# TG 20:4_30:0

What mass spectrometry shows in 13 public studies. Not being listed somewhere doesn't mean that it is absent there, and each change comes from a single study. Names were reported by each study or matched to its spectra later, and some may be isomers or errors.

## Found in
blood plasma (Homo sapiens)  4 studies
blood serum (Homo sapiens)  1 study
umbilical cord blood plasma (Homo sapiens)  1 study
MCF-7 cells (Homo sapiens)  1 study
T-47D cells (Homo sapiens)  1 study
feces (Homo sapiens)  1 study
A549 cells (Homo sapiens)  1 study
blood plasma (Mus musculus)  1 study
liver (Mus musculus)  1 study
white adipose tissue (Myotis lucifugus)  1 study

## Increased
long-chain triglyceride ketogenic diet vs control diet — plasma of mice bearing A375 human melanoma xenografts — 3.2× (n=11)
LCT-MCT ketogenic diet vs control diet — plasma of mice bearing A375 human melanoma xenografts — 2.7× (n=10)
long-chain triglyceride ketogenic diet vs control diet — plasma of mice bearing WM3000 human melanoma xenografts — 5.5× (n=12)
LCT-MCT ketogenic diet vs control diet — plasma of mice bearing WM3000 human melanoma xenografts — 6.8× (n=12)
long-chain triglyceride ketogenic diet vs control diet — plasma of mice bearing WM47 human melanoma xenografts — 2.4× (n=7)
TLR2 ligand (48 h) vs no ligand, both preloaded with acetylated LDL — bone marrow-derived macrophages from male C57BL/6J mice — 1.8× (n=4)
TLR3 ligand (48 h) vs no ligand, both preloaded with acetylated LDL — bone marrow-derived macrophages from male C57BL/6J mice — 8.2× (n=4)
TLR4 ligand (48 h) vs no ligand, both preloaded with acetylated LDL — bone marrow-derived macrophages from male C57BL/6J mice — 16× (n=4)
TLR7 ligand (48 h) vs no ligand, both preloaded with acetylated LDL — bone marrow-derived macrophages from male C57BL/6J mice — 9.8× (n=4)
TLR9 ligand (48 h) vs no ligand, both preloaded with acetylated LDL — bone marrow-derived macrophages from male C57BL/6J mice — 2.1× (n=4)
giredestrant (1 nM, 7 days) vs DMSO — human MCF-7 breast cancer cells — 3.3× (n=4)
palbociclib (200 nM, 7 days) vs DMSO — human MCF-7 breast cancer cells — 1.6× (n=4)
giredestrant plus palbociclib (7 days) vs DMSO — human MCF-7 breast cancer cells — 7.4× (n=4)
giredestrant (1 nM, 7 days) vs DMSO — human T-47D breast cancer cells — 1.6× (n=4)
giredestrant plus palbociclib (7 days) vs DMSO — human T-47D breast cancer cells — 2× (n=4)

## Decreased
chronic 10% CCl4 vs olive oil control — liver of adult male mice — 1.8× (n=6)